# STRAP (Serine-threonine kinase receptor-associated protein) in Homo sapiens (entries 1 to 285 of 1143)

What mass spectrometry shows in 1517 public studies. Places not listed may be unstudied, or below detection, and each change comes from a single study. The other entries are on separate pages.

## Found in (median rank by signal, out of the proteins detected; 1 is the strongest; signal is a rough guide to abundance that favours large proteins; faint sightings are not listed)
NT2-D1 cells; no. 98 of 4800 (1 study)
1321N1 cells; no. 220 of 11000 (1 study)
293T cells (Homo sapiens with Severe acute respiratory syndrome coronavirus 2); no. 190 of 7600 (1 study)
mammary epithelial and breast cancer cell lines; no. 160 of 4300 (1 study)
HEK293T cells (Homo sapiens with Severe acute respiratory syndrome coronavirus 2); no. 190 of 5200 (1 study)
cancer cell lines; no. 230 of 6900 (2 studies, 160 to 300)
embryoid bodies; no. 240 of 7200 (1 study)
LS1034 cells; no. 260 of 7900 (1 study)
HK-2 cells (Homo sapiens with Severe acute respiratory syndrome coronavirus 2); no. 200 of 4300 (1 study)
GAMG cells; no. 260 of 7000 (2 studies, 170 to 360)
lymphoma cell lines; no. 320 of 9100 (1 study)
AC16 cells (Homo sapiens with Severe acute respiratory syndrome coronavirus 2); no. 220 of 4400 (1 study)
mammary xenograft tumor (Homo sapiens with Mus musculus); no. 300 of 8100 (1 study)
naive pluripotent stem cells; no. 220 of 4300 (1 study)
SK-N-SH cells (Homo sapiens with Severe acute respiratory syndrome coronavirus 2); no. 230 of 4600 (1 study)
U1 cells (Homo sapiens with Human immunodeficiency virus 1); no. 290 of 6400 (1 study)
2102Ep cells; no. 210 of 3200 (1 study)
SNU-C5 cells (Homo sapiens with Escherichia coli); no. 360 of 9100 (1 study)
osteosarcoma cells; no. 320 of 7100 (1 study)
BLM cells; no. 340 of 7700 (1 study)
stem cell-derived cerebral organoids; no. 290 of 5600 (1 study)
T-REx-293 cells; no. 320 of 7100 (2 studies, 270 to 380)
Ewing sarcoma cells; no. 330 of 7300 (1 study)
WM239A cells; no. 330 of 7200 (1 study)
A431/CCKBR cells; no. 230 of 3500 (1 study)
Huh7 cells (Homo sapiens with Severe acute respiratory syndrome coronavirus 2); no. 320 of 5900 (2 studies, 190 to 440)
SW1990 cells; no. 340 of 7000 (1 study)
embryonic stem cells; no. 350 of 7100 (6 studies, 320 to 690)
Caco-2 cells (Homo sapiens with Severe acute respiratory syndrome coronavirus 2); no. 300 of 5100 (4 studies, 170 to 440)
SW1710 cells; no. 210 of 2500 (1 study)
Flp-In 293 cells; no. 360 of 7700 (1 study)
HLE-B3 cells; no. 280 of 4600 (1 study)
SNU-C5 cells; no. 380 of 8000 (1 study)
OECM-1 cells; no. 350 of 6700 (1 study)
internal thoracic artery endothelial cells; no. 240 of 3000 (1 study)
SK-MEL-147 cells; no. 390 of 8000 (1 study)
RKO cells; no. 320 of 5200 (9 studies, middle half 290 to 390)
Expi293F cells; no. 260 of 3400 (1 study)
A375 cells; no. 340 of 5800 (15 studies, middle half 270 to 540)
meibomian gland carcinoma cells; no. 280 of 3800 (1 study)
ACHN cells; no. 260 of 3400 (1 study)
PL-21 cells; no. 340 of 5700 (1 study)
UM-UC-3 cells; no. 290 of 4100 (2 studies, 190 to 390)
Huh7 cells (Homo sapiens with MERS coronavirus); no. 380 of 6900 (1 study)
NT2 cells; no. 360 of 6100 (2 studies, 320 to 400)
A549-ACE2 cells (Homo sapiens with Severe acute respiratory syndrome coronavirus 2); no. 350 of 5700 (3 studies, 300 to 470)
293T cells; no. 340 of 5400 (2 studies, 200 to 480)
iPSC-derived astrocytes (Homo sapiens with JC polyomavirus); no. 400 of 7600 (1 study)
WPMY-1 cells; no. 260 of 3100 (1 study)
Flp-In T-REx 293 cells; no. 430 of 8300 (1 study)
HEL92.1.7 cells; no. 360 of 5800 (1 study)
kidney tubular epithelial cells; no. 450 of 9200 (1 study)
A549-ACE2 cells; no. 360 of 5700 (3 studies, 300 to 490)
BeWo b30 cells; no. 300 of 4000 (1 study)
HCC1937 cells; no. 300 of 4100 (1 study)
low-grade serous ovarian cancer cells; no. 280 of 3400 (1 study)
HBEC3-KT cells; no. 320 of 4600 (1 study)
HCA2 fibroblasts; no. 220 of 2000 (1 study)
LS180 cells; no. 510 of 11000 (1 study)
luminal progenitor cells; no. 380 of 5800 (1 study)
NCI-H1650 cells; no. 290 of 3300 (1 study)
iPSC-derived retinal pigment epithelium; no. 430 of 7600 (1 study)
OV81.2 cells; no. 420 of 7200 (1 study)
Caco-2 cells; no. 340 of 4500 (7 studies, 170 to 1100)
HAP1 cells; no. 420 of 7000 (12 studies, middle half 380 to 520)
mesangial cells; no. 420 of 6800 (1 study)
SIG-M5 cells; no. 390 of 5800 (1 study)
pancreatic cancer cells; no. 400 of 6300 (3 studies, 220 to 1300)
trophoblast stem cells; no. 370 of 5200 (2 studies, 260 to 470)
ERα-CALUX cells; no. 350 of 4700 (1 study)
SK-N-BE(2)-C cells; no. 350 of 4700 (1 study)
JSQ-3 cells; no. 290 of 3300 (1 study)
451Lu cells; no. 320 of 4000 (1 study)
induced pluripotent stem cells; no. 430 of 7000 (20 studies, middle half 370 to 600)
urothelial tumor cells; no. 310 of 3700 (1 study)
UT-7 cells; no. 390 of 5900 (1 study)
MD55A3 cells; no. 450 of 7700 (1 study)
HEK293 Flp-In cells; no. 480 of 8400 (1 study)
SW48 cells; no. 310 of 3400 (1 study)
HUVEC-CS cells; no. 410 of 5900 (1 study)
PC-3 and PC-3M cells; no. 280 of 2600 (1 study)
K029A cells; no. 440 of 6600 (1 study)
HEK293T cells; no. 370 of 4700 (50 studies, middle half 260 to 520)
LS174T cells; no. 370 of 4700 (2 studies, 240 to 500)
RS4;11 cells; no. 410 of 5800 (1 study)
SET-2 cells; no. 420 of 5900 (1 study)
SU.86.86 cells; no. 480 of 7900 (1 study)
endothelial cells; no. 360 of 4300 (1 study)
MEL202 R625G-DEG cells; no. 490 of 7900 (1 study)
A673 cells; no. 420 of 5900 (2 studies, 320 to 520)
U2OS cells; no. 380 of 4800 (20 studies, middle half 330 to 570)
iPSC-derived myoblasts; no. 420 of 5700 (1 study)
SW480 and SW620 cells; no. 340 of 3700 (1 study)
Huh7 cells (Homo sapiens with SARS coronavirus); no. 450 of 6500 (1 study)
IMR-90 cells; no. 480 of 7500 (1 study)
RD cells; no. 490 of 7700 (2 studies, 460 to 530)
MDA-MB-468 cells; no. 420 of 5600 (5 studies, 410 to 660)
EOL-1 cells; no. 430 of 5900 (1 study)
IMR-32 cells; no. 320 of 3200 (1 study)
SD-1 cells; no. 430 of 5700 (1 study)
hTERT RPE-1 cells; no. 480 of 7100 (3 studies, 300 to 590)
Jurkat cells; no. 430 of 5600 (19 studies, middle half 380 to 610)
RD cells (Homo sapiens with Enterovirus A71); no. 290 of 2600 (1 study)
GSC456 glioblastoma stem cells; no. 480 of 7000 (1 study)
Caki-1 cells; no. 300 of 2800 (2 studies, 230 to 370)
U251 cells; no. 420 of 5400 (3 studies, 410 to 550)
A1847 cells; no. 380 of 4400 (1 study)
OCI-AML5 cells; no. 440 of 5900 (1 study)
SUM159PT cells; no. 430 of 5600 (6 studies, 310 to 760)
ECRF24 cells; no. 330 of 3300 (1 study)
H9 embryonic stem cells; no. 390 of 4600 (1 study)
MIA PaCa-2 cells; no. 420 of 5100 (13 studies, middle half 360 to 500)
B-ALL cells; no. 250 of 1800 (1 study)
HEK293 cells; no. 430 of 5400 (53 studies, middle half 340 to 560)
143B cells; no. 400 of 4500 (1 study)
OKF6/TERT1 cells; no. 380 of 4100 (1 study)
A549 cells (Homo sapiens with Severe acute respiratory syndrome coronavirus 2); no. 380 of 4100 (4 studies, 330 to 670)
BT-20 cells; no. 460 of 6000 (2 studies, 450 to 460)
EGI-1 cells; no. 450 of 5800 (1 study)
NB1 cells; no. 540 of 8300 (2 studies, 380 to 700)
iPSC-derived cardiac cells; no. 490 of 6800 (1 study)
HPNE cells; no. 420 of 4900 (1 study)
urothelial tumoroids; no. 370 of 3800 (1 study)
Ewing sarcoma xenograft tumors (Homo sapiens with Mus musculus); no. 440 of 5600 (1 study)
A431 cells; no. 470 of 6200 (4 studies, 300 to 800)
placenta barrier model; no. 500 of 7000 (1 study)
KYSE-270 cells; no. 540 of 8300 (1 study)
C-28/I2 cells; no. 370 of 3800 (1 study)
SeAx cells; no. 350 of 3500 (1 study)
SW620 cells; no. 430 of 5000 (6 studies, 200 to 590)
SCC61 cells; no. 350 of 3300 (1 study)
OCI-Ly1 cells; no. 540 of 7900 (1 study)
tumor pericytes; no. 450 of 5600 (1 study)
KMS-34 cells; no. 420 of 4700 (1 study)
QBI-293 cells; no. 510 of 7000 (1 study)
LM3 cells; no. 440 of 5300 (1 study)
SK-N-BE(2) cells (Homo sapiens with Human alphaherpesvirus 3); no. 460 of 5600 (1 study)
cortical organoids; no. 430 of 4800 (5 studies, 380 to 560)
pluripotent stem cell-derived neurons; no. 390 of 4100 (1 study)
fibroblasts (Homo sapiens with Human betaherpesvirus 5); no. 510 of 6900 (1 study)
differentiated neural progenitor cells; no. 480 of 5900 (1 study)
BT40 cells; no. 420 of 4600 (1 study)
HEL cells; no. 460 of 5500 (1 study)
Patu-T cells; no. 330 of 2800 (1 study)
HMEC-1 cells; no. 360 of 3300 (1 study)
SW480 cells; no. 500 of 6500 (9 studies, middle half 370 to 700)
ovarian clear cell carcinoma cells; no. 490 of 6100 (1 study)
cerebral organoids; no. 460 of 5400 (9 studies, middle half 380 to 640)
GP2d cells; no. 500 of 6200 (1 study)
NCM460 cells; no. 230 of 1300 (1 study)
NCI-H23 cells; no. 470 of 5400 (2 studies, 380 to 560)
pancreatic stellate cells; no. 330 of 2600 (2 studies, 220 to 430)
SK-MEL-239 cells; no. 440 of 4700 (1 study)
A549-ACE2 cells (Homo sapiens with Severe acute respiratory syndrome-related coronavirus); no. 480 of 5700 (1 study)
JJN-3 cells; no. 590 of 8400 (1 study)
iPSC-derived neurons; no. 520 of 6800 (6 studies, 380 to 1200)
iPSC-derived dopaminergic neurons; no. 600 of 8800 (1 study)
N/TERT keratinocytes; no. 440 of 4700 (1 study)
ML-2 cells; no. 490 of 5800 (1 study)
brain organoids (Homo sapiens with Oropouche virus); no. 460 of 5200 (1 study)
HL-60 cells; no. 430 of 4500 (6 studies, 360 to 520)
PLB-985 cells; no. 490 of 5900 (1 study)
VCaP cells; no. 510 of 6300 (2 studies, 330 to 690)
A-498 cells; no. 470 of 5300 (2 studies, 340 to 600)
pericytes; no. 520 of 6500 (1 study)
NCH82 cells; no. 330 of 2600 (1 study)
LN-229 cells; no. 290 of 2000 (2 studies, 250 to 320)
HGEK-16 gingival keratinocytes (Homo sapiens with Aggregatibacter aphrophilus); no. 370 of 3300 (1 study)
colon cancer cells; no. 500 of 6100 (1 study)
PEER cells; no. 380 of 3400 (1 study)
HUVEC; no. 500 of 6000 (7 studies, 320 to 1100)
Hs 578T cells; no. 490 of 5600 (2 studies, 350 to 620)
giant cell tumor of bone cells; no. 550 of 7000 (1 study)
SK-MEL-28 cells; no. 540 of 7000 (2 studies, 270 to 820)
SQ20B cells; no. 370 of 3200 (1 study)
SW1463 cells; no. 610 of 8600 (1 study)
hematopoietic stem cells; no. 390 of 3500 (1 study)
OCI-AML2 cells; no. 480 of 5200 (2 studies, 460 to 500)
cultured cancer cells; no. 610 of 8300 (1 study)
fibroblasts (Homo sapiens with human cytomegalovirus); no. 540 of 6600 (1 study)
BJ-5ta cells; no. 540 of 6400 (1 study)
WM-266-4 cells; no. 330 of 2500 (1 study)
NCI-H1975 cells; no. 500 of 5500 (2 studies, 440 to 550)
HGEK-16 gingival keratinocytes (Homo sapiens with Aggregatibacter aphrophilus with Aggregatibacter actinomycetemcomitans); no. 390 of 3300 (1 study)
HCT116 cells; no. 480 of 5100 (34 studies, middle half 380 to 610)
HT-1080 cells; no. 480 of 5000 (5 studies, 360 to 590)
HGEK-16 gingival keratinocytes (Homo sapiens with Aggregatibacter actinomycetemcomitans); no. 390 of 3300 (1 study)
U937 cells; no. 500 of 5400 (6 studies, 290 to 820)
SH-SY5Y cells; no. 570 of 7100 (16 studies, middle half 460 to 820)
bronchial epithelial cells (Homo sapiens with Severe acute respiratory syndrome-related coronavirus); no. 500 of 5400 (1 study)
cancer-associated fibroblasts; no. 560 of 6700 (2 studies, 260 to 860)
HPDE cells; no. 340 of 2500 (1 study)
A549 cells; no. 530 of 6200 (33 studies, middle half 390 to 660)
RERF-LC-KJ cells; no. 390 of 3300 (1 study)
induced neurons; no. 520 of 5900 (5 studies, 450 to 1300)
LUHMES cells; no. 470 of 4700 (2 studies, 180 to 760)
dermal lymphatic endothelial cells; no. 470 of 4600 (1 study)
RC-K8 cells; no. 610 of 7800 (1 study)
bronchial epithelial cells (Homo sapiens with Severe acute respiratory syndrome coronavirus 2); no. 500 of 5400 (1 study)
ME-1 cells; no. 520 of 5800 (1 study)
low-grade serous ovarian carcinoma cell lines; no. 510 of 5500 (1 study)
trophectoderm stem cells; no. 380 of 3000 (1 study)
SCC13 cells; no. 460 of 4400 (1 study)
CCRF-CEM cells; no. 420 of 3600 (1 study)
DKFZ-BT40 cells; no. 530 of 5600 (1 study)
iPSC-derived neuronal cells; no. 610 of 7600 (1 study)
SaOS-2 cells; no. 510 of 5400 (2 studies, 450 to 580)
hippocampal graft (Homo sapiens with Mus musculus); no. 610 of 7600 (1 study)
OCI-AML3 cells; no. 460 of 4300 (3 studies, 460 to 670)
KARPAS-45 cells; no. 410 of 3400 (1 study)
LOUCY cells; no. 420 of 3600 (1 study)
cervical squamous cell carcinoma cells; no. 560 of 6300 (1 study)
cholangiocytes; no. 610 of 7500 (1 study)
lentoid bodies; no. 660 of 8700 (1 study)
NCI-H838 cells; no. 400 of 3100 (1 study)
A549 cells (Homo sapiens with Simian adenovirus Y25 with Severe acute respiratory syndrome coronavirus 2); no. 560 of 6400 (1 study)
A375R cells; no. 530 of 5600 (1 study)
iPSC-derived cardiomyocyte differentiation culture; no. 470 of 4400 (1 study)
dental pulp stem cells; no. 470 of 4400 (1 study)
SUIT-2 cells; no. 340 of 2300 (2 studies, 330 to 350)
lung microvascular endothelial cells; no. 480 of 4600 (1 study)
MOLT-4 cells; no. 540 of 5600 (2 studies, 520 to 560)
pericytes (Homo sapiens with Human immunodeficiency virus 1 with Severe acute respiratory syndrome coronavirus 2); no. 580 of 6500 (1 study)
Huh7 cells; no. 580 of 6500 (14 studies, middle half 470 to 760)
neural stem cells; no. 660 of 8400 (2 studies, 530 to 800)
MRC-5 cells; no. 500 of 4700 (2 studies, 320 to 680)
RPTEC/TERT1 cells; no. 420 of 3300 (2 studies, 380 to 460)
OVCAR-8 cells; no. 570 of 6000 (3 studies, 400 to 600)
liver sinusoidal endothelial cells; no. 600 of 6800 (1 study)
HFE cells; no. 300 of 1700 (1 study)
1BR3-hTERT cells; no. 630 of 7400 (1 study)
DLD-1 cells; no. 450 of 3800 (9 studies, middle half 330 to 520)
H1299 cells; no. 630 of 7300 (3 studies, 510 to 780)
COR-L24 cells; no. 680 of 8500 (1 study)
pancreatic β-like cell spheroids; no. 360 of 2400 (1 study)
22Rv1 cells; no. 520 of 5100 (9 studies, middle half 410 to 720)
HSB-2 cells; no. 420 of 3300 (1 study)
Hep3B2.1-7 cells; no. 600 of 6600 (1 study)
astrocytes (Homo sapiens with Severe acute respiratory syndrome coronavirus 2); no. 550 of 5600 (1 study)
EA.hy926 cells; no. 660 of 7900 (2 studies, 400 to 910)
SU-DIPGXIII cells; no. 380 of 2600 (1 study)
pericytes (Homo sapiens with Severe acute respiratory syndrome coronavirus 2); no. 600 of 6500 (1 study)
RPE1 cells; no. 410 of 3000 (5 studies, 220 to 790)
HCCLM3 cells; no. 570 of 5800 (1 study)
HGEK-16 gingival keratinocytes; no. 420 of 3100 (1 study)
neural progenitor cells; no. 570 of 5700 (5 studies, 490 to 790)
LP-1 cells; no. 680 of 8100 (1 study)
A549 cells (Homo sapiens with Influenza A virus); no. 640 of 7100 (4 studies, 490 to 1600)
EBC-1 cells; no. 540 of 5000 (2 studies, 460 to 620)
SNU-423 cells; no. 620 of 6600 (1 study)
SK-N-SH cells (Homo sapiens with West Nile virus); no. 430 of 3200 (1 study)
NCI-H1568 cells; no. 650 of 7200 (1 study)
neural stem cell spheroids; no. 400 of 2600 (1 study)
AC16 cells; no. 620 of 6500 (2 studies, 590 to 650)
DKFZ-BT66 cells; no. 580 of 5700 (1 study)
HFFF-TERT fibroblasts (Homo sapiens with Human betaherpesvirus 5); no. 640 of 7000 (2 studies, 450 to 840)
telencephalic organoids; no. 600 of 5900 (1 study)
osteoblasts; no. 650 of 7100 (1 study)
KG-1 cells; no. 600 of 6000 (1 study)
LM2 cells; no. 670 of 7400 (1 study)
HFFF-TERT fibroblasts (Homo sapiens with Vaccinia virus); no. 650 of 6900 (2 studies, 510 to 790)
MRC-5 cells (Homo sapiens with Simian adenovirus Y25 with Severe acute respiratory syndrome coronavirus 2); no. 600 of 5900 (1 study)
OPM-2 cells; no. 710 of 8100 (1 study)
SUIT-2.028 cells; no. 330 of 1700 (1 study)
WI-38 cells; no. 400 of 2500 (1 study)
JHOC-5 cells; no. 650 of 6900 (2 studies, 640 to 660)
iPS cells; no. 460 of 3400 (5 studies, 300 to 780)
H4 neuroglioma cells; no. 460 of 3500 (1 study)
C1R cells; no. 370 of 2200 (1 study)
BxPC-3 cells; no. 460 of 3300 (3 studies, 430 to 460)
CD4+CCR6+ T cells; no. 560 of 5000 (1 study)
PNT1A cells; no. 580 of 5300 (1 study)
HFFF-TERT fibroblasts; no. 660 of 6900 (2 studies, 520 to 800)
neuroepithelial stem cells; no. 450 of 3200 (1 study)
MDA-MB-436 cells; no. 320 of 1600 (1 study)
colorectal cancer organoids; no. 540 of 4600 (4 studies, 420 to 690)
MCF7 and T47D cells; no. 690 of 7400 (1 study)
glioblastoma cells; no. 640 of 6400 (5 studies, 400 to 1400)
SF188 cells; no. 420 of 2800 (1 study)
A549-hACE2 cells (Homo sapiens with Severe acute respiratory syndrome coronavirus 2); no. 660 of 6700 (1 study)
MKL-1 cells (Homo sapiens with Merkel cell polyomavirus); no. 510 of 3900 (1 study)
SK-N-SH cells (Homo sapiens with Japanese encephalitis virus); no. 460 of 3200 (1 study)
dermal microvascular endothelial cells; no. 670 of 6700 (2 studies, 650 to 690)
MDA-MB-231-LM2 cells; no. 610 of 5600 (1 study)
92-1 cells; no. 440 of 2900 (1 study)